**TCF20 (Transcription factor 20), Homo sapiens [Q9UGU0] (entries 1 to 198 of 397)**

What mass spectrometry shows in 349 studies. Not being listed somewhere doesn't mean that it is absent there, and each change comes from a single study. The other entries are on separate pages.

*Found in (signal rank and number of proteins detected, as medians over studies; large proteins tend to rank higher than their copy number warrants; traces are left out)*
* D283 Med cells	rank 500 of 9600 (1 study)
* iPSC-derived midbrain progenitor cells	rank 710 of 6700 (1 study)
* embryoid bodies	rank 970 of 7200 (1 study)
* iPSC-derived neural cells	rank 1100 of 8300 (1 study)
* SNU-C5 cells (Homo sapiens with Escherichia coli)	rank 1300 of 9100 (1 study)
* KBM-7 cells	rank 1200 of 7500 (1 study)
* cancer cell lines	rank 1200 of 7300 (1 study)
* SNU-C5 cells	rank 1200 of 8000 (1 study)
* RC-K8 cells	rank 1400 of 7800 (1 study)
* JJN-3 cells	rank 1500 of 8400 (1 study)
* LS180 cells	rank 1800 of 11000 (1 study)
* iPSC-derived retinal pigment epithelium	rank 1800 of 7600 (1 study)
* NCI-H929 cells	rank 1900 of 8500 (1 study)
* head and neck squamous cell carcinoma tumor	rank 2100 of 9200 (1 study)
* iPSC-derived neuronal cells	rank 1900 of 7600 (1 study)
* K029A cells	rank 1800 of 6600 (1 study)
* KM12 cells	rank 1900 of 6700 (1 study)
* HPAC cells	rank 1800 of 6100 (1 study)
* BT-20 cells	rank 2100 of 8100 (1 study)
* colorectal cancer organoids	rank 1900 of 6200 (1 study)
* LM2 cells	rank 2000 of 7400 (1 study)
* N/TERT-1 keratinocytes	rank 2100 of 6900 (1 study)
* tumor	rank 2100 of 6200 (1 study)
* skeletal muscle fibers	rank 1500 of 3200 (1 study)
* SU.86.86 cells	rank 2400 of 7900 (1 study)
* OCI-Ly1 cells	rank 2400 of 7900 (1 study)
* SK-MEL-28 cells	rank 2800 of 11000 (1 study)
* embryonic stem cells	rank 2300 of 7200 (5 studies, 1900 to 4900)
* T-ALL cells	rank 2400 of 7500 (1 study)
* fibroblasts (Homo sapiens with Human betaherpesvirus 5)	rank 2300 of 6900 (1 study)
* HEK293 Flp-In cells	rank 2600 of 8400 (1 study)
* TT cells	rank 2500 of 8100 (1 study)
* COR-L24 cells	rank 2600 of 8500 (1 study)
* 293T cells (Homo sapiens with Severe acute respiratory syndrome coronavirus 2)	rank 2500 of 7600 (1 study)
* Huh7 cells (Homo sapiens with MERS coronavirus)	rank 2300 of 6900 (1 study)
* urothelial cells (Homo sapiens with BK polyomavirus)	rank 2500 of 7500 (1 study)
* urothelial cells	rank 2500 of 7500 (1 study)
* 293T cells	rank 2500 of 7600 (1 study)
* foreskin fibroblasts	rank 2400 of 7200 (1 study)
* KYSE-270 cells	rank 2600 of 8300 (1 study)
* CD34+ hematopoietic stem/progenitor cells	rank 2400 of 7000 (1 study)
* HFFF2 cells (Homo sapiens with Human betaherpesvirus 5)	rank 2400 of 6800 (1 study)
* PNT1A cells	rank 2100 of 5300 (1 study)
* Huh7 cells (Homo sapiens with Severe acute respiratory syndrome coronavirus 2)	rank 2600 of 7600 (1 study)
* OMM2.3 cells	rank 1700 of 3300 (1 study)
* Flp-In T-REx 293 cells	rank 2700 of 8300 (1 study)
* HT-1080 cells	rank 2800 of 8500 (2 studies, 2300 to 3200)
* 1321N1 cells	rank 3100 of 11000 (1 study)
* MD55A3 cells	rank 2600 of 7700 (1 study)
* SW620 cells	rank 2600 of 7200 (2 studies, 2000 to 3200)
* OVCAR-8 cells	rank 2400 of 6300 (2 studies, 1800 to 3000)
* Hs 578T cells	rank 2300 of 5800 (1 study)
* cortical plate	rank 1600 of 2600 (1 study)
* Hep3B2.1-7 cells	rank 2600 of 6600 (1 study)
* NALM-6 cells	rank 2800 of 8100 (1 study)
* TIG-3 cells	rank 2600 of 6700 (1 study)
* cultured breast cell line	rank 2700 of 6900 (1 study)
* renal proximal tubular epithelial cells	rank 2800 of 7500 (1 study)
* SCC13 cells	rank 2100 of 4400 (1 study)
* ARPE-19 cells	rank 3000 of 8300 (1 study)
* neurons	rank 2500 of 5800 (1 study)
* U937 cells	rank 2600 of 6400 (3 studies, 2000 to 4000)
* skeletal muscle	rank 2300 of 5100 (1 study)
* SW480 and SW620 cells	rank 2000 of 3700 (1 study)
* C-28/I2 cells	rank 2000 of 3800 (1 study)
* Merkel cell carcinoma xenograft tumor (Homo sapiens with Mus musculus)	rank 3400 of 11000 (1 study)
* HFFF-TERT fibroblasts (Homo sapiens with Human betaherpesvirus 5)	rank 2800 of 7000 (2 studies, 1600 to 3900)
* HFFF-TERT fibroblasts (Homo sapiens with human cytomegalovirus)	rank 2800 of 7300 (1 study)
* Ramos cells	rank 2700 of 6700 (2 studies, 2100 to 3300)
* MDA-MB-468 cells	rank 2600 of 6200 (4 studies, 2000 to 3300)
* NCI-H1568 cells	rank 2800 of 7200 (1 study)
* pancreatic cancer cells	rank 2600 of 5900 (2 studies, 1600 to 3500)
* BeWo b30 cells	rank 2100 of 4000 (1 study)
* proximal tubular epithelial cells	rank 2700 of 6400 (1 study)
* 22Rv1 cells	rank 2700 of 6300 (2 studies, 2500 to 2900)
* colon organoids	rank 3000 of 7500 (1 study)
* EBC-1 cells	rank 2900 of 7100 (1 study)
* renal proximal tubular epithelial cells (Homo sapiens with BK polyomavirus)	rank 3000 of 7500 (1 study)
* HaCaT cells	rank 3200 of 8400 (3 studies, 2800 to 4800)
* NBL-S cells	rank 2200 of 3900 (1 study)
* T2 cells	rank 2400 of 4700 (1 study)
* Calu-3 cells (Homo sapiens with Severe acute respiratory syndrome coronavirus 2)	rank 3000 of 7400 (3 studies, 2400 to 5100)
* SK-N-BE(2) cells	rank 2600 of 5600 (1 study)
* LP-1 cells	rank 3200 of 8100 (1 study)
* LS1034 cells	rank 3200 of 7900 (1 study)
* CD4+ T cells	rank 3200 of 7700 (2 studies, 1700 to 4600)
* HMC3 cells	rank 3200 of 8100 (2 studies, 3200 to 3300)
* Huh7 cells	rank 3100 of 7400 (7 studies, 2500 to 5900)
* RKO cells	rank 3100 of 7000 (5 studies, 1400 to 3700)
* OV231 cells	rank 3100 of 7200 (1 study)
* metastatic pancreatic ductal adenocarcinoma tumor	rank 3100 of 7000 (1 study)
* VCaP cells	rank 3100 of 7100 (1 study)
* iPSC-derived cardiomyocytes	rank 3900 of 11000 (1 study)
* HEK293 cells	rank 3100 of 7100 (24 studies, middle half 2600 to 3900)
* MOLT-4 cells	rank 2800 of 5600 (2 studies, 2700 to 2900)
* MEL202 R625G-DEG cells	rank 3300 of 7900 (1 study)
* double-positive cells	rank 2800 of 5800 (1 study)
* SEM cells	rank 3400 of 8100 (1 study)
* HaCaT cells (Homo sapiens with Human alphaherpesvirus 1)	rank 2900 of 5800 (1 study)
* induced neurons	rank 3300 of 7600 (3 studies, 2200 to 4800)
* HL-60 cells	rank 2900 of 5600 (2 studies, 2200 to 3500)
* HEK293T cells (Homo sapiens with Severe acute respiratory syndrome coronavirus 2)	rank 2800 of 5200 (1 study)
* giant cell tumor of bone cells	rank 3200 of 7000 (1 study)
* LNCaP AI cells	rank 3200 of 6700 (1 study)
* ovarian clear cell carcinoma cells	rank 3000 of 6100 (1 study)
* 1BR3-hTERT cells	rank 3300 of 7400 (1 study)
* SW1990 cells	rank 3300 of 7000 (1 study)
* lentoid bodies	rank 3600 of 8700 (1 study)
* Caco-2 cells	rank 3400 of 7400 (1 study)
* DAOY cells	rank 3300 of 7000 (1 study)
* MCF7 and T47D cells	rank 3400 of 7400 (1 study)
* fibroblasts (Homo sapiens with Murine respirovirus)	rank 3400 of 7300 (1 study)
* fibroblasts	rank 3400 of 7300 (3 studies, 3200 to 3800)
* U2OS cells	rank 3300 of 7000 (8 studies, middle half 2800 to 3900)
* iPSC-derived cardioids	rank 2700 of 4600 (1 study)
* cortical organoids	rank 3100 of 6100 (1 study)
* HT-29 cells	rank 3600 of 8000 (4 studies, 1000 to 5400)
* SK-N-BE(2) cells (Homo sapiens with Human alphaherpesvirus 3)	rank 3000 of 5600 (1 study)
* KCNR cells	rank 3700 of 8700 (1 study)
* hESC-derived organoids	rank 3400 of 7200 (1 study)
* NB1 cells	rank 3700 of 8300 (2 studies, 2400 to 4900)
* iPSC-derived neurons	rank 3500 of 7500 (4 studies, 2400 to 4900)
* HFFF2 cells	rank 3300 of 6700 (1 study)
* HCT116 cells	rank 3500 of 7400 (11 studies, middle half 3100 to 4400)
* A549 cells (Homo sapiens with Influenza A virus)	rank 3800 of 8800 (2 studies, 1500 to 6100)
* SUM159PT cells	rank 3300 of 6400 (3 studies, 2900 to 3700)
* SK-MEL-2 cells	rank 3700 of 8000 (1 study)
* iPSC-derived dopaminergic neurons	rank 3800 of 8800 (1 study)
* induced pluripotent stem cells	rank 3600 of 7800 (10 studies, middle half 2400 to 4100)
* DKFZ-BT40 cells	rank 3100 of 5600 (1 study)
* mesenchymal stem cells	rank 3400 of 6900 (2 studies, 3300 to 3500)
* HAP1 cells	rank 3500 of 7100 (7 studies, 1800 to 4200)
* transplanted colon organoids	rank 3400 of 6700 (1 study)
* MCF7 cells	rank 3700 of 8100 (6 studies, 3200 to 5600)
* medulloblastoma tumor	rank 3800 of 8300 (1 study)
* SH-SY5Y cells	rank 3900 of 8700 (7 studies, 1800 to 5500)
* neural progenitor cells	rank 3400 of 6700 (2 studies, 3300 to 3500)
* BT-549 cells	rank 3600 of 7500 (1 study)
* osteosarcoma cells	rank 3500 of 7100 (1 study)
* Huh7 cells (Homo sapiens with SARS coronavirus)	rank 3400 of 6500 (1 study)
* T cells	rank 2600 of 3700 (1 study)
* SNU-423 cells	rank 3400 of 6600 (1 study)
* SK-OV-3 cells	rank 2600 of 3900 (1 study)
* PEO1 cells	rank 3400 of 6300 (1 study)
* medulloblastoma	rank 3700 of 7700 (2 studies, 3700 to 3800)
* gastric cancer cell lines	rank 3700 of 7500 (1 study)
* Caco-2 cells (Homo sapiens with Severe acute respiratory syndrome coronavirus 2)	rank 3400 of 6300 (2 studies)
* RCC4 cells	rank 3400 of 6300 (1 study)
* A375 cells	rank 3500 of 6800 (7 studies, 2500 to 5000)
* MAST109 cells	rank 4000 of 8700 (1 study)
* SK-BR-3 cells	rank 3300 of 5700 (2 studies, 2800 to 3700)
* BE(2)-C cells	rank 3700 of 7400 (1 study)
* OPM-2 cells	rank 3900 of 8100 (1 study)
* osteoblasts	rank 3700 of 7100 (1 study)
* MDA-MB-231 cells	rank 4000 of 8500 (6 studies, 1700 to 6500)
* RS4;11 cells	rank 3400 of 5800 (1 study)
* PL-21 cells	rank 3400 of 5700 (1 study)
* HEK293T cells	rank 3800 of 7200 (19 studies, middle half 2700 to 4100)
* CD4+CCR6+ T cells	rank 3100 of 5000 (1 study)
* cerebral organoids	rank 3800 of 7200 (4 studies, 2900 to 4200)
* Kasumi-1 cells	rank 3000 of 4500 (2 studies, 1900 to 4000)
* kidney tubular epithelial cells	rank 4300 of 9200 (1 study)
* DKFZ-BT66 cells	rank 3400 of 5700 (1 study)
* A431 cells	rank 4000 of 8000 (2 studies, 3800 to 4200)
* cervical squamous cell carcinoma cells	rank 3600 of 6300 (1 study)
* Calu-3 cells	rank 3900 of 7400 (2 studies, 2600 to 5200)
* K562 cells	rank 3900 of 7300 (11 studies, middle half 3000 to 4500)
* Mast97 cells	rank 4300 of 8700 (1 study)
* trophectoderm-like cells	rank 4300 of 8600 (1 study)
* memory T cells	rank 3400 of 5500 (1 study)
* THP-1 cells	rank 3600 of 6000 (4 studies, 2700 to 4100)
* prostate cancer organoids	rank 3900 of 7100 (1 study)
* skin tumor	rank 3800 of 6500 (1 study)
* MIA PaCa-2 cells	rank 3800 of 6500 (4 studies, 2700 to 5900)
* LS174T cells	rank 3600 of 6000 (1 study)
* SET-2 cells	rank 3600 of 5900 (1 study)
* choroid plexus organoids	rank 3800 of 6300 (1 study)
* bone marrow mesenchymal stem cells	rank 4000 of 7100 (1 study)
* fibroblasts (Homo sapiens with human cytomegalovirus)	rank 3900 of 6600 (1 study)
* AML cells	rank 3700 of 6000 (1 study)
* T24 cells	rank 4200 of 7700 (2 studies, 3800 to 4700)
* OCI-AML2 cells	rank 3500 of 5200 (2 studies, 3000 to 4000)
* MDA-MB-231-LM2 cells	rank 3600 of 5600 (1 study)
* MM.1S cells	rank 4100 of 7000 (3 studies, 3500 to 4200)
* Jurkat cells	rank 4200 of 7100 (6 studies, 700 to 5400)
* T-REx-293 cells	rank 4100 of 7100 (2 studies, 3400 to 4900)
* HepG2 cells	rank 4500 of 8200 (8 studies, middle half 3800 to 5300)
* H4 cells	rank 3600 of 5100 (1 study)
* pancreatic neuroendocrine neoplasm	rank 4200 of 7000 (1 study)
* iPSC-derived microglia	rank 4000 of 6500 (1 study)
* SKM-1 cells	rank 3900 of 6000 (1 study)
* UT-7 cells	rank 3800 of 5900 (1 study)
* HEL92.1.7 cells	rank 3800 of 5800 (1 study)
* naive T cells	rank 3700 of 5400 (1 study)
* valve interstitial cells	rank 4400 of 7600 (1 study)
* peripheral blood mononuclear cells	rank 3900 of 5900 (1 study)
* U1 cells (Homo sapiens with Human immunodeficiency virus 1)	rank 4100 of 6400 (1 study)
* QBI-293 cells	rank 4300 of 7000 (1 study)